**Proteome of mouse HL-1 cardiomyocytes under normoxia (1 to 186 of 2617)**

HL-1 is an immortalized cardiomyocyte line derived from a mouse atrial tumour. It keeps beating and still expresses cardiac muscle proteins in culture. Here the cells were grown under normal oxygen in Claycomb medium with serum and norepinephrine, as the baseline for a chronic hypoxia time course, and whole-cell lysates were analysed.

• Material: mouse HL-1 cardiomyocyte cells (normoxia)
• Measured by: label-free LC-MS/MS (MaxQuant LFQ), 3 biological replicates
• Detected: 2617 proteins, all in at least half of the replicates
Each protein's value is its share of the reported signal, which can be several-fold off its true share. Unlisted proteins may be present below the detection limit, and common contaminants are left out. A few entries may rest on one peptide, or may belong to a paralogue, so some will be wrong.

| rank | symbol | accession | description | amount (%) |
| --- | --- | --- | --- | --- |
| 1 | Vim/Prph/Gfap | P20152 | Vimentin | 7.3 |
| 2 | Actb/Actg1 | P60710 | Actin, cytoplasmic 1 | 6.2 |
| 3 | Gapdh/Gapdhs | P16858 | Glyceraldehyde-3-phosphate dehydrogenase | 2 |
| 4 | Eef1a1/Eef1a2 | P10126 | Elongation factor 1-alpha 1 | 2 |
| 5 | Eno1 | P17182 | Alpha-enolase | 1.9 |
| 6 | Hspa8 | P63017 | Heat shock cognate 71 kDa protein | 1.6 |
| 7 | Hsp90ab1 | P11499 | Heat shock protein HSP 90-beta | 1.6 |
| 8 | Pkm | P52480 | Pyruvate kinase PKM | 1.5 |
| 9 | Hist1h2bp/H2bc12/H2bc4/… | Q8CGP2 | Histone H2B type 1-P | 1.4 |
| 10 | Plec | Q9QXS1 | Plectin | 1.4 |
| 11 | Myh9 | Q8VDD5 | Myosin-9 | 1.4 |
| 12 | Eef2 | P58252 | Elongation factor 2 | 1.2 |
| 13 | Anxa2 | P07356 | Annexin A2 | 1.1 |
| 14 | Tuba1a/Tuba3a | P68369 | Tubulin alpha-1A chain | 1.1 |
| 15 | Lmna | P48678 | Prelamin-A/C | 1.1 |
| 16 | Flna | Q8BTM8 | Filamin-A | 1.1 |
| 17 | Aldoa | P05064 | Fructose-bisphosphate aldolase A | 1 |
| 18 | Ppia | P17742 | Peptidyl-prolyl cis-trans isomerase A | 0.99 |
| 19 | Lgals1 | P16045 | Galectin-1 | 0.95 |
| 20 | Tubb4b/Tubb4a | P68372 | Tubulin beta-4B chain | 0.94 |
| 21 | S100a4 | P07091 | Protein S100-A4 | 0.94 |
| 22 | Pgk1/Pgk2 | P09411 | Phosphoglycerate kinase 1 | 0.89 |
| 23 | H2ac4/H2ac11/H2ac15/… | C0HKE1 | Histone H2A type 1-B | 0.88 |
| 24 | Cfl1 | P18760 | Cofilin-1 | 0.83 |
| 25 | H4c1 | P62806 | Histone H4 | 0.73 |
| 26 | Ywhaz | P63101 | 14-3-3 protein zeta/delta | 0.68 |
| 27 | Flnb | Q80X90 | Filamin-B | 0.64 |
| 28 | Anxa1 | P10107 | Annexin A1 | 0.61 |
| 29 | Actc1/Acta1 | P68033 | Actin, alpha cardiac muscle 1 | 0.59 |
| 30 | Tpi1 | P17751 | Triosephosphate isomerase | 0.56 |
| 31 | Ldha | P06151 | L-lactate dehydrogenase A chain | 0.56 |
| 32 | Des | P31001 | Desmin | 0.55 |
| 33 | Hsp90b1 | P08113 | Endoplasmin | 0.54 |
| 34 | Nes | Q6P5H2 | Nestin | 0.49 |
| 35 | Atp5f1b | P56480 | ATP synthase F(1) complex catalytic subunit beta, mitochondrial | 0.49 |
| 36 | Pgam1 | Q9DBJ1 | Phosphoglycerate mutase 1 | 0.48 |
| 37 | Tmsb10 | Q6ZWY8 | Thymosin beta-10 | 0.46 |
| 38 | Tln1 | P26039 | Talin-1 | 0.45 |
| 39 | Hspb1 | P14602 | Heat shock protein beta-1 | 0.43 |
| 40 | Hspd1 | P63038 | 60 kDa heat shock protein, mitochondrial | 0.43 |
| 41 | Hspa5 | P20029 | Endoplasmic reticulum chaperone BiP | 0.43 |
| 42 | Atp5f1a | Q03265 | ATP synthase F(1) complex subunit alpha, mitochondrial | 0.42 |
| 43 | Prdx1 | P35700 | Peroxiredoxin-1 | 0.41 |
| 44 | Hsp90aa1/Eea1 | P07901 | Heat shock protein HSP 90-alpha | 0.41 |
| 45 | Myl6/Myl6b | Q60605 | Myosin light polypeptide 6 | 0.38 |
| 46 | H3c2 | P84228 | Histone H3.2 | 0.37 |
| 47 | Msn | P26041 | Moesin | 0.37 |
| 48 | Nme1 | P15532 | Nucleoside diphosphate kinase A | 0.36 |
| 49 | P4hb | P09103 | Protein disulfide-isomerase | 0.34 |
| 50 | Reep5 | Q60870 | Receptor expression-enhancing protein 5 | 0.33 |
| 51 | Rack1 | P68040 | Small ribosomal subunit protein RACK1 | 0.33 |
| 52 | Pdia3 | P27773 | Protein disulfide-isomerase A3 | 0.32 |
| 53 | Anxa6 | P14824 | Annexin A6 | 0.32 |
| 54 | Tubb5 | P99024 | Tubulin beta-5 chain | 0.31 |
| 55 | Mdh2 | P08249 | Malate dehydrogenase, mitochondrial | 0.3 |
| 56 | Eif4a1 | P60843 | Eukaryotic initiation factor 4A-I | 0.3 |
| 57 | Vcp | Q01853 | Transitional endoplasmic reticulum ATPase | 0.29 |
| 58 | Hnrnpa3 | Q8BG05 | Heterogeneous nuclear ribonucleoprotein A3 | 0.28 |
| 59 | Ncl | P09405 | Nucleolin | 0.27 |
| 60 | Rps3a | P97351 | Small ribosomal subunit protein eS1 | 0.26 |
| 61 | Serpinh1 | P19324 | Serpin H1 | 0.26 |
| 62 | Vcl | Q64727 | Vinculin | 0.25 |
| 63 | Tmsb4x | P20065 | Thymosin beta-4 | 0.25 |
| 64 | Calr | P14211 | Calreticulin | 0.24 |
| 65 | Rpsa | P14206 | Small ribosomal subunit protein uS2 | 0.24 |
| 66 | Tpt1 | P63028 | Translationally-controlled tumor protein | 0.24 |
| 67 | Rpl4 | Q9D8E6 | Large ribosomal subunit protein uL4 | 0.24 |
| 68 | Hnrnpa2b1 | O88569 | Heterogeneous nuclear ribonucleoproteins A2/B1 | 0.24 |
| 69 | Hspa9 | P38647 | Stress-70 protein, mitochondrial | 0.23 |
| 70 | Ywhae | P62259 | 14-3-3 protein epsilon | 0.22 |
| 71 | Hnrnpu | Q8VEK3 | Heterogeneous nuclear ribonucleoprotein U | 0.22 |
| 72 | Arhgdia | Q99PT1 | Rho GDP-dissociation inhibitor 1 | 0.22 |
| 73 | Cct2 | P80314 | T-complex protein 1 subunit beta | 0.22 |
| 74 | Hnrnpk | P61979 | Heterogeneous nuclear ribonucleoprotein K | 0.22 |
| 75 | Plod2 | Q9R0B9 | Procollagen-lysine,2-oxoglutarate 5-dioxygenase 2 | 0.21 |
| 76 | Hnrnpa1 | P49312 | Heterogeneous nuclear ribonucleoprotein A1 | 0.2 |
| 77 | Ran/Rasl2-9 | P62827 | GTP-binding nuclear protein Ran | 0.2 |
| 78 | Hspe1 | Q64433 | 10 kDa heat shock protein, mitochondrial | 0.19 |
| 79 | Rplp2 | P99027 | Large ribosomal subunit protein P2 | 0.19 |
| 80 | Cct8 | P42932 | T-complex protein 1 subunit theta | 0.19 |
| 81 | Txn | P10639 | Thioredoxin | 0.19 |
| 82 | Gsn | P13020 | Gelsolin | 0.18 |
| 83 | Wdr1 | O88342 | WD repeat-containing protein 1 | 0.18 |
| 84 | Rpl3/Rpl3l | P27659 | Large ribosomal subunit protein uL3 | 0.17 |
| 85 | Ddx5 | Q61656 | Probable ATP-dependent RNA helicase DDX5 | 0.17 |
| 86 | Rpl5 | P47962 | Large ribosomal subunit protein uL18 | 0.17 |
| 87 | Eef1d | P57776 | Elongation factor 1-delta | 0.17 |
| 88 | Lgals3 | P16110 | Galectin-3 | 0.17 |
| 89 | Phgdh | Q61753 | D-3-phosphoglycerate dehydrogenase | 0.17 |
| 90 | Ugdh | O70475 | UDP-glucose 6-dehydrogenase | 0.17 |
| 91 | Pfn1 | P62962 | Profilin-1 | 0.17 |
| 92 | Rps20 | P60867 | Small ribosomal subunit protein uS10 | 0.16 |
| 93 | Npm1 | Q61937 | Nucleophosmin | 0.16 |
| 94 | Cct3 | P80318 | T-complex protein 1 subunit gamma | 0.16 |
| 95 | Stip1 | Q60864 | Stress-induced-phosphoprotein 1 | 0.16 |
| 96 | Cct5 | P80316 | T-complex protein 1 subunit epsilon | 0.16 |
| 97 | Uba1/Uba1y | Q02053 | Ubiquitin-like modifier-activating enzyme 1 | 0.15 |
| 98 | Rpl27 | P61358 | Large ribosomal subunit protein eL27 | 0.15 |
| 99 | Flnc | Q8VHX6 | Filamin-C | 0.15 |
| 100 | Rpl13 | P47963 | Large ribosomal subunit protein eL13 | 0.15 |
| 101 | Dync1h1 | Q9JHU4 | Cytoplasmic dynein 1 heavy chain 1 | 0.14 |
| 102 | Cct6a/Cct6b | P80317 | T-complex protein 1 subunit zeta | 0.14 |
| 103 | Pcbp2 | Q61990 | Poly(rC)-binding protein 2 | 0.14 |
| 104 | Ywhag | P61982 | 14-3-3 protein gamma | 0.14 |
| 105 | Eif5a | P63242 | Eukaryotic translation initiation factor 5A-1 | 0.14 |
| 106 | Ide | Q9JHR7 | Insulin-degrading enzyme | 0.14 |
| 107 | Rps3 | P62908 | Small ribosomal subunit protein uS3 | 0.14 |
| 108 | Cct4 | P80315 | T-complex protein 1 subunit delta | 0.14 |
| 109 | Fasn | P19096 | Fatty acid synthase | 0.14 |
| 110 | Rpl12 | P35979 | Large ribosomal subunit protein uL11 | 0.14 |
| 111 | Cap1/Cap2 | P40124 | Adenylyl cyclase-associated protein 1 | 0.14 |
| 112 | Anxa3 | O35639 | Annexin A3 | 0.14 |
| 113 | Hmgb1 | P63158 | High mobility group protein B1 | 0.14 |
| 114 | Pabpc1/Pabpc1l | P29341 | Polyadenylate-binding protein 1 | 0.14 |
| 115 | Ptma | P26350 | Prothymosin alpha | 0.13 |
| 116 | Calm3/Calm2/Calm1/… | P0DP28 | Calmodulin-3 | 0.13 |
| 117 | Tcp1 | P11983 | T-complex protein 1 subunit alpha | 0.13 |
| 118 | Tuba1c/Tuba8 | P68373 | Tubulin alpha-1C chain | 0.13 |
| 119 | Hnrnph1 | O35737 | Heterogeneous nuclear ribonucleoprotein H | 0.13 |
| 120 | Anxa5 | P48036 | Annexin A5 | 0.13 |
| 121 | Rnh1 | Q91VI7 | Ribonuclease inhibitor | 0.13 |
| 122 | Fscn1 | Q61553 | Fascin | 0.13 |
| 123 | Rps8 | P62242 | Small ribosomal subunit protein eS8 | 0.13 |
| 124 | Slc4a1ap | E9Q1Q0 | Solute carrier family 4 (anion exchanger), member 1, adaptor protein | 0.13 |
| 125 | Sod1 | P08228 | Superoxide dismutase [Cu-Zn] | 0.13 |
| 126 | Cltc | Q68FD5 | Clathrin heavy chain 1 | 0.13 |
| 127 | Cse1l | Q9ERK4 | Exportin-2 | 0.13 |
| 128 | Ndufa7 | Q9Z1P6 | NADH dehydrogenase [ubiquinone] 1 alpha subcomplex subunit 7 | 0.12 |
| 129 | Hnrnpm/Plvap | Q9D0E1 | Heterogeneous nuclear ribonucleoprotein M | 0.12 |
| 130 | Aldh2/Aldh1a3 | P47738 | Aldehyde dehydrogenase, mitochondrial | 0.12 |
| 131 | Rps2 | P25444 | Small ribosomal subunit protein uS5 | 0.12 |
| 132 | Actn4 | P57780 | Alpha-actinin-4 | 0.12 |
| 133 | Rpl6 | P47911 | Large ribosomal subunit protein eL6 | 0.12 |
| 134 | St13 | Q99L47 | Hsc70-interacting protein | 0.12 |
| 135 | Pa2g4 | P50580 | Proliferation-associated protein 2G4 | 0.12 |
| 136 | Rps21 | Q9CQR2 | Small ribosomal subunit protein eS21 | 0.12 |
| 137 | Ywhah | P68510 | 14-3-3 protein eta | 0.12 |
| 138 | Pum2 | Q80U58 | Pumilio homolog 2 | 0.12 |
| 139 | Aco2 | Q99KI0 | Aconitate hydratase, mitochondrial | 0.12 |
| 140 | Eef1g | Q9D8N0 | Elongation factor 1-gamma | 0.11 |
| 141 | Serpinb6 | Q60854 | Serpin B6 | 0.11 |
| 142 | Rps7 | P62082 | Small ribosomal subunit protein eS7 | 0.11 |
| 143 | Rpl8 | P62918 | Large ribosomal subunit protein uL2 | 0.11 |
| 144 | Shmt2 | Q9CZN7 | Serine hydroxymethyltransferase, mitochondrial | 0.11 |
| 145 | Akr1b1 | P45376 | Aldo-keto reductase family 1 member B1 | 0.11 |
| 146 | H1-2/H1-6 | P15864 | Histone H1.2 | 0.11 |
| 147 | Rpl23a | P62751 | Large ribosomal subunit protein uL23 | 0.11 |
| 148 | Mif | P34884 | Macrophage migration inhibitory factor | 0.11 |
| 149 | Cct7 | P80313 | T-complex protein 1 subunit eta | 0.11 |
| 150 | Kpnb1 | P70168 | Importin subunit beta-1 | 0.11 |
| 151 | Tpm4 | Q6IRU2 | Tropomyosin alpha-4 chain | 0.11 |
| 152 | Rps27a/Uba52/Ubb/… | P62983 | Ubiquitin-ribosomal protein eS31 fusion protein | 0.11 |
| 153 | Bms1 | Q6PGF5 | BMS1 homolog, ribosome assembly protein (Yeast) | 0.11 |
| 154 | Rps18 | P62270 | Small ribosomal subunit protein uS13 | 0.11 |
| 155 | Rpl7a | P12970 | Large ribosomal subunit protein eL8 | 0.11 |
| 156 | Tpbg | Q9Z0L0 | Trophoblast glycoprotein | 0.1 |
| 157 | Slc25a4/Slc25a31 | P48962 | ADP/ATP translocase 1 | 0.1 |
| 158 | Rpl32 | P62911 | Large ribosomal subunit protein eL32 | 0.1 |
| 159 | Nap1l1 | P28656 | Nucleosome assembly protein 1-like 1 | 0.1 |
| 160 | Rps11 | P62281 | Small ribosomal subunit protein uS17 | 0.1 |
| 161 | Rps19 | Q9CZX8 | Small ribosomal subunit protein eS19 | 0.1 |
| 162 | Rplp0 | P14869 | Large ribosomal subunit protein uL10 | 0.1 |
| 163 | Nono | Q99K48 | Non-POU domain-containing octamer-binding protein | 0.099 |
| 164 | Rab9a | Q9R0M6 | Ras-related protein Rab-9A | 0.099 |
| 165 | Fkbp1a | P26883 | Peptidyl-prolyl cis-trans isomerase FKBP1A | 0.098 |
| 166 | Ahcy | P50247 | Adenosylhomocysteinase | 0.097 |
| 167 | Snd1 | Q78PY7 | Staphylococcal nuclease domain-containing protein 1 | 0.096 |
| 168 | Gpi | P06745 | Glucose-6-phosphate isomerase | 0.095 |
| 169 | Ddx3x/D1Pas1 | Q62167 | ATP-dependent RNA helicase DDX3X | 0.095 |
| 170 | Eno3 | P21550 | Beta-enolase | 0.094 |
| 171 | Sfpq | Q8VIJ6 | Splicing factor, proline- and glutamine-rich | 0.092 |
| 172 | Rpl13a | P19253 | Large ribosomal subunit protein uL13 | 0.092 |
| 173 | Myof/Dysf | Q69ZN7 | Myoferlin | 0.091 |
| 174 | Rps6 | P62754 | Small ribosomal subunit protein eS6 | 0.091 |
| 175 | Rps14 | P62264 | Small ribosomal subunit protein uS11 | 0.09 |
| 176 | S100a10 | P08207 | Protein S100-A10 | 0.088 |
| 177 | Pebp1/Pbp2 | P70296 | Phosphatidylethanolamine-binding protein 1 | 0.088 |
| 178 | Hk1 | P17710 | Hexokinase-1 | 0.088 |
| 179 | Pgm1 | Q9D0F9 | Phosphoglucomutase-1 | 0.087 |
| 180 | Impa1 | O55023 | Inositol monophosphatase 1 | 0.087 |
| 181 | Rpl7 | P14148 | Large ribosomal subunit protein uL30 | 0.086 |
| 182 | Rpl10/Rpl10l | Q6ZWV3 | Large ribosomal subunit protein uL16 | 0.086 |
| 183 | Rps13 | P62301 | Small ribosomal subunit protein uS15 | 0.086 |
| 184 | Sptan1 | P16546 | Spectrin alpha chain, non-erythrocytic 1 | 0.085 |
| 185 | Rps4x | P62702 | Small ribosomal subunit protein eS4 | 0.084 |
| 186 | Rpl18 | P35980 | Large ribosomal subunit protein eL18 | 0.084 |

Vimentin and cytoplasmic actin lead the list, followed by glycolytic enzymes such as GAPDH, enolase, pyruvate kinase, aldolase, phosphoglycerate kinase, triosephosphate isomerase and lactate dehydrogenase A. Cardiac alpha-actin and desmin are present but rank below most of these. That fits a proliferating cell line that is only partly muscle-like, and it differs from adult heart tissue.